VIT_17s0000g09840 Adenosylhomocysteinase, Vitis vinifera

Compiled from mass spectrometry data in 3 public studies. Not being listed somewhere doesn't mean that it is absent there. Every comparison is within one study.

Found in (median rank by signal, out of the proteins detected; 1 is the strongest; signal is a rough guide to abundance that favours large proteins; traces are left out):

berry mesocarp  rank 170 of 1400 (1 study)
berry skin  rank 260 of 1000 (1 study)
leaf (Vitis vinifera with Grapevine red blotch virus)  rank 480 of 3000 (1 study)
berry skin (Vitis vinifera with Vitis berlandieri with Vitis riparia)  rank 280 of 1000 (1 study)
young leaf (Vitis vinifera with Grapevine red blotch virus)  rank 510 of 2400 (1 study)
young leaf  rank 570 of 2400 (1 study)
leaf  rank 660 of 2900 (1 study)
berry skin (Vitis vinifera with Vitis labrusca)  rank 390 of 820 (1 study)
leaf petiole (Vitis vinifera with Grapevine red blotch virus)  rank 900 of 4000 (1 study)
leaf petiole  rank 1300 of 3900 (1 study)

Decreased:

berry mesocarp of Niagara Rosada grapevine; veraison vs pre-veraison: 3.5-fold (n=3)
berry mesocarp of Niagara Rosada grapevine; post-veraison vs pre-veraison: 5-fold (n=3)